Title: PC P-18:1_20:4

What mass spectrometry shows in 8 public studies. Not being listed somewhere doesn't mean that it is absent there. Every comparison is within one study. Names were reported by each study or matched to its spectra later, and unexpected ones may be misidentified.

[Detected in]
right ventricle (Ovis aries)  2 studies
1771 cells (Canis lupus familiaris)  1 study
17CM98 cells (Canis lupus familiaris)  1 study
Abram cells (Canis lupus familiaris)  1 study
Angus cells (Canis lupus familiaris)  1 study
Bliley cells (Canis lupus familiaris)  1 study
C2 cells (Canis lupus familiaris)  1 study
CML10C2 cells (Canis lupus familiaris)  1 study
CML6M cells (Canis lupus familiaris)  1 study
CMT12 cells (Canis lupus familiaris)  1 study
CMT27 cells (Canis lupus familiaris)  1 study
CTAC cells (Canis lupus familiaris)  1 study
Cindy-HSA cells (Canis lupus familiaris)  1 study
D17 cells (Canis lupus familiaris)  1 study
DH82 cells (Canis lupus familiaris)  1 study
Den-HSA cells (Canis lupus familiaris)  1 study
Gracie cells (Canis lupus familiaris)  1 study
HMPOS cells (Canis lupus familiaris)  1 study
Jones cells (Canis lupus familiaris)  1 study
Kinsey cells (Canis lupus familiaris)  1 study
McKinley cells (Canis lupus familiaris)  1 study
Moresco cells (Canis lupus familiaris)  1 study
Nike cells (Canis lupus familiaris)  1 study
OS24 cells (Canis lupus familiaris)  1 study
OSA8 cells (Canis lupus familiaris)  1 study
PARKS cells (Canis lupus familiaris)  1 study
SB cells (Canis lupus familiaris)  1 study
STSA-1 cells (Canis lupus familiaris)  1 study
Tyler1 cells (Canis lupus familiaris)  1 study
Tyler2 cells (Canis lupus familiaris)  1 study
Yamane cells (Canis lupus familiaris)  1 study
dedifferentiated liposarcoma cells (Homo sapiens)  1 study
U2OS cells (Homo sapiens)  1 study
blood plasma (Mus musculus)  1 study
blood serum (Rattus norvegicus)  1 study
heart (Rattus norvegicus)  1 study

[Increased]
dimerizer (24 h) vs untreated, in human U2OS osteosarcoma cells expressing Dmr-PERK: 1.9-fold (n=3)